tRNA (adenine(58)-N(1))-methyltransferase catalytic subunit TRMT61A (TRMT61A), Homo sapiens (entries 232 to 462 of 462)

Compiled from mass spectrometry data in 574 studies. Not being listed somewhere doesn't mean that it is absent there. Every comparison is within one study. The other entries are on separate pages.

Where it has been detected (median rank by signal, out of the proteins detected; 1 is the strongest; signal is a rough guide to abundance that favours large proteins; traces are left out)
• SW1990 cells | rank 3500 of 7000 (1 study)
• A375R cells | rank 3100 of 5600 (1 study)
• glioma stem cells | rank 3900 of 8500 (2 studies, 3100 to 4600)
• OCI-AML2 cells | rank 3000 of 5200 (2 studies, 2600 to 3500)
• TIG-3 cells | rank 3400 of 6700 (1 study)
• Kasumi-1 cells | rank 3200 of 5900 (1 study)
• HepAD38 cells | rank 2800 of 4400 (1 study)
• A549-hACE2 cells (Homo sapiens with Severe acute respiratory syndrome coronavirus 2) | rank 3500 of 6700 (1 study)
• SUM159PT cells | rank 3300 of 6000 (4 studies, 2300 to 4000)
• RS4;11 cells | rank 3200 of 5800 (1 study)
• CD4+ T cells | rank 3700 of 7700 (2 studies, 3500 to 3900)
• H4 cells | rank 3000 of 5100 (1 study)
• SIG-M5 cells | rank 3300 of 5800 (1 study)
• diffuse intrinsic pontine glioma cells | rank 2600 of 3800 (1 study)
• KM12L4a cells | rank 3200 of 5600 (1 study)
• MEG-01 cells | rank 3700 of 7300 (2 studies, 3100 to 4300)
• dermal fibroblasts | rank 3700 of 7500 (2 studies, 3000 to 4400)
• A549-hACE2 cells | rank 3500 of 6700 (1 study)
• K029A cells | rank 3400 of 6300 (1 study)
• Huh7 cells (Homo sapiens with MERS coronavirus) | rank 3600 of 6900 (1 study)
• glioblastoma cells | rank 4100 of 8700 (2 studies, 4000 to 4100)
• embryonic stem cells | rank 3900 of 8100 (4 studies, 2600 to 5900)
• skin organoid epidermis | rank 3700 of 7100 (1 study)
• NB1 cells | rank 4000 of 8300 (2 studies, 3600 to 4400)
• TT cells | rank 3900 of 8100 (1 study)
• Huh7 cells | rank 3800 of 7500 (8 studies, middle half 3500 to 4100)
• QBI-293 cells | rank 3700 of 7000 (1 study)
• RH36 cells | rank 2900 of 4300 (1 study)
• Calu-3 cells | rank 3800 of 7400 (2 studies, 3600 to 4000)
• Panc 10.05 cells | rank 3300 of 5500 (1 study)
• Merkel cell carcinoma xenograft tumor (Homo sapiens with Mus musculus) | rank 4500 of 11000 (1 study)
• Calu-3 cells (Homo sapiens with Severe acute respiratory syndrome coronavirus 2) | rank 3800 of 7400 (4 studies, 2700 to 5100)
• A549 cells (Homo sapiens with Severe acute respiratory syndrome coronavirus 2) | rank 3000 of 4500 (3 studies, 1900 to 3600)
• SKOV3-IP1 cells | rank 3500 of 6300 (1 study)
• EOL-1 cells | rank 3400 of 5900 (1 study)
• A549-ACE2 cells (Homo sapiens with Severe acute respiratory syndrome coronavirus 2) | rank 3300 of 5700 (3 studies, 2400 to 3900)
• cancer cell lines | rank 3600 of 6600 (1 study)
• induced pluripotent stem cells | rank 3900 of 7800 (12 studies, middle half 3000 to 4600)
• A1847 cells | rank 2900 of 4400 (1 study)
• head and neck squamous cell carcinoma tumor | rank 4300 of 9200 (1 study)
• HEL92.1.7 cells | rank 3400 of 5800 (1 study)
• HFFF-TERT fibroblasts (Homo sapiens with human cytomegalovirus) | rank 3800 of 7300 (1 study)
• ES-2 cells | rank 3100 of 4800 (1 study)
• prostate cancer cells | rank 4100 of 8400 (2 studies, 3500 to 4700)
• bronchial epithelial cells (Homo sapiens with Severe acute respiratory syndrome-related coronavirus) | rank 3300 of 5400 (1 study)
• Caco-2 cells (Homo sapiens with Severe acute respiratory syndrome coronavirus 2) | rank 3100 of 4900 (3 studies, 2700 to 3300)
• OCI-AML5 cells | rank 3400 of 5900 (1 study)
• peripheral blood leukemia cells | rank 3400 of 5600 (3 studies, 3100 to 3700)
• renal proximal tubular epithelial cells (Homo sapiens with BK polyomavirus) | rank 3600 of 6400 (1 study)
• cerebral organoids | rank 3700 of 6800 (3 studies, 3300 to 4200)
• Capan-2 cells | rank 3200 of 4900 (1 study)
• tumor pericytes | rank 3400 of 5600 (1 study)
• A549-ACE2 cells | rank 3400 of 5700 (3 studies, 2500 to 4200)
• OCI-AML3 cells | rank 3300 of 5200 (2 studies, 3000 to 3600)
• transplanted colon organoids | rank 3100 of 4700 (1 study)
• H9 embryonic stem cells | rank 3100 of 4600 (1 study)
• organotypic epidermis | rank 3700 of 6700 (1 study)
• HFFF-TERT fibroblasts (Homo sapiens with Human betaherpesvirus 5) | rank 3800 of 7000 (2 studies, 3500 to 4200)
• MM6 cells | rank 3500 of 5900 (1 study)
• Huh7 xenograft tumor (Homo sapiens with Mus musculus) | rank 3100 of 4400 (1 study)
• AGS cells | rank 3300 of 5300 (3 studies, 3000 to 3400)
• umbilical vein endothelial cells | rank 3700 of 6500 (1 study)
• Mono-Mac-6 cells | rank 3600 of 6000 (1 study)
• HBEC3-KT cells | rank 3100 of 4600 (1 study)
• A2780 cells | rank 4000 of 7600 (2 studies, 3400 to 4600)
• renal proximal tubular epithelial cells | rank 3700 of 6400 (1 study)
• U1 cells (Homo sapiens with Human immunodeficiency virus 1) | rank 3700 of 6400 (1 study)
• U-87 MG cells | rank 4100 of 7900 (2 studies, 3100 to 5200)
• HCT116 cells | rank 3900 of 7000 (12 studies, middle half 3300 to 4400)
• colon cancer cells | rank 3700 of 6100 (1 study)
• liver sinusoidal endothelial cells | rank 3900 of 6800 (1 study)
• SNU-423 cells | rank 3800 of 6600 (1 study)
• MOLT-4 cells | rank 3500 of 5600 (2 studies, 3200 to 3800)
• MM.1S cells | rank 3900 of 6800 (5 studies, 2300 to 5400)
• DKFZ-BT66 cells | rank 3600 of 5700 (1 study)
• Burkitt lymphoma tumor | rank 3300 of 4900 (1 study)
• LPS141 cells | rank 3900 of 6600 (1 study)
• patient-derived tumoroids | rank 3900 of 6600 (1 study)
• SNU-C5 cells (Homo sapiens with Escherichia coli) | rank 4600 of 9100 (1 study)
• T47D cells | rank 3500 of 5300 (2 studies, 2400 to 4600)
• mesenchymal stem cells | rank 4100 of 7200 (2 studies, 3900 to 4300)
• DKFZ-BT40 cells | rank 3600 of 5600 (1 study)
• cholangiocytes | rank 4200 of 7500 (1 study)
• HPAC cells | rank 3800 of 6100 (1 study)
• breast | rank 3700 of 5900 (1 study)
• T-ALL cells | rank 4200 of 7500 (1 study)
• bone marrow mesenchymal stem cells | rank 4200 of 7100 (1 study)
• EA.hy926 cells | rank 4400 of 7900 (2 studies, 3100 to 5800)
• LM3 cells | rank 3600 of 5300 (1 study)
• cardiac organoids | rank 4100 of 6600 (1 study)
• H441 cells | rank 4400 of 7600 (1 study)
• SNU-C5 cells | rank 4500 of 8000 (1 study)
• Hs 578T cells | rank 3800 of 5500 (1 study)
• iPSC-derived cardiomyocytes | rank 4700 of 8600 (2 studies, 3600 to 5800)
• cultured breast cell line | rank 4200 of 6900 (1 study)
• RCC4 cells | rank 4000 of 6300 (1 study)
• NCI-H23 cells | rank 4000 of 6100 (2 studies, 2000 to 5900)
• medulloblastoma | rank 4300 of 7200 (1 study)
• lentoid bodies | rank 4800 of 8700 (1 study)
• SKM-1 cells | rank 3900 of 6000 (1 study)
• LNCaP cells | rank 4200 of 6700 (3 studies, 3800 to 4500)
• LNCaP AI cells | rank 4200 of 6700 (1 study)
• ovarian tumor | rank 4700 of 8100 (2 studies, 3900 to 5400)
• induced neurons | rank 4500 of 7600 (3 studies, 4000 to 4900)
• breast tumor | rank 4200 of 6700 (1 study)
• jejunal mucosa | rank 4200 of 6400 (1 study)
• Hep3B2.1-7 cells | rank 4200 of 6600 (1 study)
• BT-549 cells | rank 4500 of 7200 (2 studies, 4100 to 4800)
• fibroblasts (Homo sapiens with human cytomegalovirus) | rank 4300 of 6600 (1 study)
• LM2 cells | rank 4500 of 7400 (1 study)
• melanoma cells | rank 4600 of 7400 (1 study)
• colorectal tumor | rank 4800 of 8000 (2 studies, 4200 to 5300)
• MFM223 and MDA-MB-231 cells | rank 4400 of 6900 (1 study)
• RC-K8 cells | rank 4700 of 7800 (1 study)
• OCI-Ly1 cells | rank 4800 of 7900 (1 study)
• placenta barrier model | rank 4500 of 7000 (1 study)
• mammary xenograft tumor (Homo sapiens with Mus musculus) | rank 4900 of 8100 (1 study)
• BJ-5ta cells | rank 4400 of 6400 (1 study)
• VL-17A cells | rank 4200 of 6100 (1 study)
• HFF-1 cells | rank 4600 of 7200 (2 studies, 3700 to 5600)
• hepatic stellate cells | rank 4400 of 6400 (1 study)
• cancer-associated fibroblasts | rank 4400 of 6400 (1 study)
• WM239A cells | rank 4700 of 7200 (1 study)
• HaCaT cells (Homo sapiens with Human alphaherpesvirus 1) | rank 4500 of 6600 (1 study)
• hESC-derived organoids | rank 4700 of 7200 (1 study)
• KBM-7 cells | rank 4900 of 7500 (1 study)
• foreskin fibroblasts | rank 5300 of 9000 (1 study)
• iPSC-derived cardiac cells | rank 4700 of 6800 (1 study)
• NCI-H1568 cells | rank 4800 of 7200 (1 study)
• embryoid bodies | rank 4800 of 7200 (1 study)
• microglia | rank 4800 of 7200 (1 study)
• articular chondrocytes | rank 4800 of 7200 (1 study)
• adrenal gland | rank 4800 of 6900 (2 studies, 4300 to 5200)
• HFFF2 cells (Homo sapiens with Human betaherpesvirus 5) | rank 4700 of 6800 (1 study)
• fibroblasts (Homo sapiens with Murine respirovirus) | rank 4900 of 7300 (1 study)
• fibroblasts | rank 4900 of 7300 (3 studies, 2800 to 5000)
• Flp-In T-REx 293 cells | rank 5300 of 8300 (1 study)
• JJN-3 cells | rank 5400 of 8400 (1 study)
• colon organoids | rank 5100 of 7500 (1 study)
• A-498 cells | rank 5100 of 7400 (1 study)
• IMR-90 cells | rank 5200 of 7500 (1 study)
• NALM-6 cells | rank 5700 of 8100 (1 study)

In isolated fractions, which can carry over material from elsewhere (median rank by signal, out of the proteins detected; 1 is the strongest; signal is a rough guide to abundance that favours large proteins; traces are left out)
• SU-DHL-5 cells, chromatin | rank 960 of 3400 (1 study)

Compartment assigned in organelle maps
• cytosol (UniProt gives nucleus) | U2OS cells, HEK293 cells, CFBE41o- cells, A549 cells
• nucleus | NCI-H1568 cells, NCI-H1975 cells, NCI-H2009 cells, NCI-H727 cells, SGBS adipocytes, iNeurons
• high-density nucleosol, including ribosome | HCC827 cells, MCF7 cells, NCI-H322 cells, U251 cells

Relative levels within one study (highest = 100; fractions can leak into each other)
• UT-7 cells 100, U-937 cells 90, HL-60 cells 84, KG-1 cells 77, down to ML-2 cells 28
• RPMI-7951 cells 100, SK-MEL-3 cells 90, G-361 cells 89, A375 cells 70, down to SK-MEL-1 cells 25
• SU.86.86 cells 100, COR-L24 cells 95, KYSE-270 cells 63, TT cells 38
• HuH-6 cells 100, HuH-1 cells 78, HLF cells 78, HLE cells 73, down to SNU-387 cells 32
• SK-MEL-147 cells 100, SK-MEL-2 cells 86, Jurkat cells 83, A431 cells 71, down to MCF7 cells 36
• PH5CM-LTb1 cells 100, Huh-6 cells 93, HuH-1 cells 73, HLF cells 72, down to SNU-387 cells 29
• MOLM-16 cells 100, K562 cells 71, NOMO-1 cells 43
• fractions of HEK293T cells: SEC61b-positive ER membrane vesicles 100, microsomes 56, whole 43

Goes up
• DZNep vs vehicle, SARS-CoV infected, in primary normal human bronchial epithelial cells (NHBE) grown in culture: 1.7-fold (n=6)
• interferon gamma (600 ng/ml, 48 h) vs DMSO vehicle control, in colorectal cancer patient-derived organoid cells expanded in culture: 2.1-fold (n=3)
• 3D bioreactor vs 2D plate culture, exomeres, in conditioned medium of human DiFi colorectal cancer cells: quantified only in Exomere 3D (n=3)
• invasive carcinoma vs FOXJ1-negative epithelium, in laser-microdissected epithelial cells from human fallopian tube lesions and high-grade serous carcinoma: 2.3-fold (n=6)
• Httex1 72Q vs Httex1 16Q, in urea-soluble insoluble fraction of human HEK293 cells transfected with huntingtin exon 1 constructs: 2.3-fold (n=3)
• Httex1 72Q-GFP vs GFP alone, in urea-soluble insoluble fraction of human HEK293 cells transfected with huntingtin exon 1 constructs: 4.1-fold (n=3)
• MRPS27 knockout vs wild type, in human HEK293 cells: 1.7-fold (n=4)
• hypoxia (1% O2, 1 week) vs normoxia (21% O2), in human HEK293 wild-type cells: 1.9-fold (n=3)
• MG132 vs DMSO in complete medium, in human HEK293T cells: 1.8-fold (n=4)
• HNF4A DNA-binding domain deletion vs wild type, at day 9, in hepatic progenitor cells (day 9 of differentiation) derived from human embryonic stem cells: 2-fold (n=4)
• HCMV infection (72 h) vs mock, in ZAP knockout cells, in human HFF-1 foreskin fibroblasts: quantified only in KO HCMV 72h (n=4)
• iPSC 201B7 vs parental dermal fibroblasts, in human induced pluripotent stem cells 201B7 vs human dermal fibroblasts HDF1388 in culture: 3.9-fold (n=3)
• HSV-1 (MOI 1, 5 days) vs mock infection, in human iPSC-derived (KOLF2.1J) neurons differentiated for 21 days: 1.6-fold (n=3)
• day 7 of differentiation vs day 0 iPSCs, in human Ff-I01 iPSCs differentiated into hepatocyte-like cells in 2D culture: 1.5-fold (n=3)
• chronic BRAF-inhibitor resistant vs parental, both DMSO-treated, in human K029A melanoma cells: 1.6-fold (n=3)
• imatinib-resistant ImR vs parental K562, both drug-free, in human K562 chronic myeloid leukemia cells and their imatinib-resistant derivative ImR: 1.5-fold (n=4)
• hepatocellular carcinoma tumor vs adjacent non-tumor tissue, in liver tissue from patients with hepatocellular carcinoma: 3.1-fold (n=124)
• hepatocellular carcinoma tumor vs matched adjacent non-tumor tissue, in liver tissue of hepatocellular carcinoma patients: 4-fold (n=8)
• large cell neuroendocrine carcinoma vs adenocarcinoma, in early-stage non-small cell lung cancer tumours: 1.3-fold (n=10)
• squamous cell carcinoma vs adenocarcinoma, in primary non-small cell lung tumours from patients: 2-fold (n=24)
• stimulation (anti-CD3/CD28, IL-12, IL-18, 18 h) vs IL-2 only, in IL-2 expanded human MAIT cells isolated from blood and cultured: 1.6-fold (n=4)
• Plasmax vs DMEM culture medium, in human MDA-MB-231BR breast cancer cells: quantified only in Plasmax (n=3)
• 5 uM brequinar (7 days) vs DMSO, in human PaTu-8902 pancreatic cancer cells: 1.7-fold (n=3)
• 48 h after enzymatic dissociation vs undissociated monolayer, in human induced pluripotent stem cell-derived retinal pigment epithelium monolayers: 1.3-fold (n=3)
• formic acid vs water resuspension of the pellet, in proteinase K-resistant amyloid-enriched pellet from human RT4 bladder cancer cells: 6.8-fold (n=3)
• rosiglitazone vs DMSO (8 days), in in vitro differentiated human SGBS adipocytes: 1.7-fold (n=3)
• 10 µM TBBPA vs DMSO (8 days), in in vitro differentiated human SGBS adipocytes: 1.6-fold (n=4)
• DYRK1A knockdown (doxycycline 72 h) vs same cells without doxycycline, in human U251 glioblastoma cells carrying doxycycline-inducible shRNA: 1.6-fold (n=3)

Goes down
• osteogenic induction for 14 days vs growth medium (day 0), mock control cells, in human ASC/TERT1 adipose-derived mesenchymal stem cells carrying an empty vector: 6.4-fold (n=3)
• osteogenic induction for 14 days vs growth medium (day 0), control shRNA cells, in human ASC/TERT1 adipose-derived mesenchymal stem cells carrying a control shRNA vector: 1.6-fold (n=3)
• STM METTL3 inhibitor vs DMSO, in cultured human cells: 1.4-fold (n=4)
• 14 days of differentiation (PBS) vs undifferentiated, in human neural stem cells differentiated in culture for 14 days vs human neural stem cells in culture: 1.7-fold (n=3)
• 5 µM FRB44 vs untreated, in patient-derived GNS166 glioma stem cells cultured as adherent neural stem cell cultures: 1.6-fold (n=4)
• YRDC knockdown vs control knockdown, both in high threonine medium, in human GSC456 glioblastoma stem cells: 1.3-fold (n=4)
• HA-tagged Orf9b expression vs mock, in TOM70 knockdown cells, in human HEK293 cells grown on galactose medium: quantified only in KD mock (n=4)
• COX6B1 knockout vs wild type, in human HEK293 cells: 1.9-fold (n=3)
• chronic heat stress 39 °C for 4 days vs 37 °C, wild type, in human HEK293T cells: 2.1-fold (n=3)
• chronic heat stress 39 °C for 4 days vs 37 °C, Hsp90α knockout, in human HEK293T cells: 2-fold (n=3)
• chronic heat stress 39 °C for 4 days vs 37 °C, Hsp90β knockout, in human HEK293T cells: 1.7-fold (n=3)
• poliovirus (3 h) vs mock, in polysomes isolated from human Huh7 cells: 2.3-fold (n=3)
• replicative senescent vs proliferative, in NP-40-insoluble fraction of human IMR90 lung fibroblasts: 1.6-fold (n=4)
• replicative senescent vs proliferative, both ATP-supplemented, in NP-40-insoluble fraction of human IMR90 lung fibroblasts: 1.6-fold (n=4)
• DMAG-17 (3 days) vs untreated, in proliferative early-passage human IMR90 lung fibroblasts: 1.9-fold (n=3)
• induced hepatocytes vs iPSCs, both control, in induced hepatocytes differentiated from human iPSCs in culture vs human induced pluripotent stem cells: 1.7-fold (n=5)
• day 2 vs day 0 of neuronal differentiation, in H9 human embryonic stem cells differentiating into induced neurons by NGN2 induction: 1.4-fold (n=2)
• day 7 of neuronal differentiation vs undifferentiated iPSCs, in human KOLF2.1J iPSCs differentiated into neurons in culture: 1.5-fold (n=5)
• day 10 of neuronal differentiation vs undifferentiated iPSCs, in human KOLF2.1J iPSCs differentiated into neurons in culture: 1.9-fold (n=5)
• day 14 of neuronal differentiation vs undifferentiated iPSCs, in human KOLF2.1J iPSCs differentiated into neurons in culture: 2.6-fold (n=5)
• day 21 of neuronal differentiation vs undifferentiated iPSCs, in human KOLF2.1J iPSCs differentiated into neurons in culture: 2.2-fold (n=5)
• day 28 of neuronal differentiation vs undifferentiated iPSCs, in human KOLF2.1J iPSCs differentiated into neurons in culture: 1.6-fold (n=5)
• day 5 vs day 0 of doxycycline-induced NGN3 differentiation, in human NGN3-inducible iPSC-derived neurons (NGN3m line) differentiated in culture: 1.6-fold (n=3)
• day 21 of differentiation vs day 0 iPSCs, in human Ff-I01 iPSCs differentiated into hepatocyte-like cells in 2D culture: 1.6-fold (n=3)
• LNCaP prostate cancer cells vs benign RWPE-1 cells, both in MEM, in human LNCaP prostate cancer cells vs human RWPE-1 benign prostate epithelial cells: 2-fold (n=3)
• day 15 of differentiation vs day 0, wild type, in human LUHMES cells differentiated towards neurons in culture: 2-fold (n=3)
• palbociclib (7 days) vs DMSO, in serum-containing medium, in human MDA-MB-231 breast cancer cells: 1.3-fold (n=2)
• radioresistant vs parental (radiosensitive), in human MDA-MB-231 triple-negative breast cancer cells: 1.7-fold (n=3)
• diclofenac (6 h) vs untreated, in primary human hepatocytes in culture: 3.1-fold (n=3)
• palbociclib 6 days vs 2 days, in human RPE1 cells arrested in G1 with palbociclib: 1.5-fold (n=3)
• 3D culture vs 2D culture, in human SK-HEP-1 hepatocellular carcinoma cells: 1.5-fold (n=4)
• oxaliplatin vs untreated, both with scramble siRNA, in human SW620 colorectal cancer cells: 8-fold (n=3)
• oxaliplatin vs untreated, both with OGT knockdown, in human SW620 colorectal cancer cells: 4.2-fold (n=3)

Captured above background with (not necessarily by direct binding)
• wild-type FUBI-eS30-StHA pull-down vs HASt-GFP pull-down, in StrepTactin pull-downs from human HEK293 Flp-In T-REx cells: quantified only in FUBI-eS30 WT (n=3)
• G73,74A FUBI-eS30-StHA pull-down vs HASt-GFP pull-down, in StrepTactin pull-downs from human HEK293 Flp-In T-REx cells: quantified only in G73,74A mutant (n=3)
• G74V FUBI-eS30-StHA pull-down vs HASt-GFP pull-down, in StrepTactin pull-downs from human HEK293 Flp-In T-REx cells: quantified only in G74V mutant (n=3)
• AMP-Rlig1 pull-down vs bead control, unstressed cells, in pull-downs with recombinant AMP-Rlig1 from lysates of human HEK293 Rlig1-knockout cells vs pull-downs with beads alone from lysates of human HEK293 Rlig1-knockout cells: 13-fold (n=3)
• K57A-Rlig1 pull-down vs bead control, unstressed cells, in pull-downs with recombinant K57A-Rlig1 from lysates of human HEK293 Rlig1-knockout cells vs pull-downs with beads alone from lysates of human HEK293 Rlig1-knockout cells: 7.6-fold (n=3)
• AMP-Rlig1 pull-down vs bead control, menadione-treated cells, in pull-downs with recombinant AMP-Rlig1 from lysates of human HEK293 Rlig1-knockout cells vs pull-downs with beads alone from lysates of human HEK293 Rlig1-knockout cells: 8.6-fold (n=3)
• CPOX-HA pull-down vs mock, in anti-HA pull-downs from human HEK293 cells: 2.3-fold (n=4)
• FLAG-SpCas9 wild type pull-down vs FLAG empty vector, in anti-FLAG pull-downs from human HEK293T cells: quantified only in Cas9 WT (n=3)
• TRIM24 pull-down vs IgG, in RIME pull-downs from human MCF-7 cells: quantified only in MCF-7 TRIM24 (n=4)
• TMEM9B-AS1 RNA pull-down vs negative control RNA pull-down, in RNA pull-downs from differentiated primary human skeletal muscle myotubes: quantified only in TMEM9B-AS1 RNA (n=3)

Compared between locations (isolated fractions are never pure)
• blood outgrowth endothelial cells vs umbilical vein endothelial cells, both untreated, in Homo sapiens: 2-fold lower (n=3)
• exomeres vs extracellular vesicle pellet, 2D culture, in conditioned medium of human DiFi colorectal cancer cells: quantified only in EV pellet 2D (n=3)
• supermeres vs extracellular vesicle pellet, 2D culture, in conditioned medium of human DiFi colorectal cancer cells: quantified only in EV pellet 2D (n=3)
• exomeres vs extracellular vesicle pellet, 3D culture, in conditioned medium of human DiFi colorectal cancer cells: quantified only in Exomere 3D (n=3)
• HCT116 vs HCT15 cells, both with BSA vehicle, in Homo sapiens: 1.9-fold lower (n=6)

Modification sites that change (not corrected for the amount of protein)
• S46 phosphorylation (Q96FX7): 10% serum (10 min) vs untreated, in human ML-1 cells: 1.7-fold lower (n=4)